**Escherichia coli dapA, 4-hydroxy-tetrahydrodipicolinate synthase [P0A6L2]**

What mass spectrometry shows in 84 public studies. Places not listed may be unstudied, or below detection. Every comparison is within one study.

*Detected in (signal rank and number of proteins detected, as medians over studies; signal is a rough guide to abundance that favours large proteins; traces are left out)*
- cultured cells (Escherichia coli with Piromyces finnis); #250 of 1600 (1 study)
- cultured cells (Escherichia coli with Escherichia virus T7); #380 of 2700 (1 study)
- cultured cells; #320 of 1600 (71 studies, middle half 250 to 430)
- biofilm; #360 of 2100 (2 studies, 320 to 410)
- cultured cells (Escherichia coli with Eggerthella lenta); #340 of 1300 (1 study)
- adhered cells; #340 of 1000 (1 study)
- cultured cells (Escherichia coli with Escherichia phage hildybeyeler); #520 of 2400 (1 study)
- SNU-C5 cells (Homo sapiens with Escherichia coli); #4800 of 9100 (1 study)

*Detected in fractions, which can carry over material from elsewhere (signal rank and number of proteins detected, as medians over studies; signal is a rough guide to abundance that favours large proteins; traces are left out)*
- cultured cells, soluble fraction; #320 of 2100 (1 study)
- cultured cells, cell surface; #180 of 700 (1 study)
- cultured cells, soluble high molecular weight fraction; #310 of 1800 (1 study)
- culture medium (Escherichia phage lambda with Escherichia coli); #290 of 1500 (1 study)
- cultured cells, insoluble fraction; #360 of 2000 (2 studies)

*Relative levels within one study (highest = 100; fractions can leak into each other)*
- fractions of cultured cells: Tris-soluble fraction 100

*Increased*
- hfq deletion vs wild type — Escherichia coli K-12 MG1655 cells grown in Gutnick minimal medium and nitrogen-starved for 24 h — 1.7× (n=3)
- 0.95 mM glyphosate from start (chronic) vs vehicle control — Escherichia coli K-12 MG1655 cultures in minimal medium — 1.9× (n=3)
- 0.95 mM glyphosate added at 4 h (acute) vs vehicle control — Escherichia coli K-12 MG1655 cultures in minimal medium — 1.6× (n=3)
- EPEC-1 infection (2 h) vs uninfected — human SNU-C5 colorectal cancer cells — 66× (n=2)
- EPEC-2 infection (2 h) vs uninfected — human SNU-C5 colorectal cancer cells — 52× (n=2)
- EPEC-1 TirAA infection (2 h) vs uninfected — human SNU-C5 colorectal cancer cells — 77× (n=2)

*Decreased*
- sdsR deletion vs wild type — Escherichia coli K-12 MG1655 cells grown in Gutnick minimal medium and nitrogen-starved for 24 h — 1.5× (n=3)

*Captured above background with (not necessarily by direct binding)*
- probe A-PM-P2 10 µM vs DMSO — probe-labelled Escherichia coli K-12 cells, avidin pull-down — 4.2× (n=4)
- probe A-PM-P2 50 µM vs DMSO — probe-labelled Escherichia coli K-12 cells, avidin pull-down — 14× (n=4)

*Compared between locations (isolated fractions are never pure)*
- Tris/Triton X-100-soluble fraction vs Tris-soluble fraction — Escherichia coli K-12 MG1655 cells grown in LB to early stationary phase — quantified only in Tris-soluble (n=3)
- outer membrane vesicles vs parent whole bacteria — Escherichia coli cultured cells — 58× lower (n=3)